## Neurospora crassa NCU05594, L-galactose dehydrogenase

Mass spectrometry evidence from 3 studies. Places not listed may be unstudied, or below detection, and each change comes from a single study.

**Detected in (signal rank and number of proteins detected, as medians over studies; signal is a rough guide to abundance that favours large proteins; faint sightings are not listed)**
• conidia [#760 of 3600 (1 study)]
• mycelium [#840 of 3600 (1 study)]
• cultured cells [#830 of 3200 (2 studies, 800 to 860)]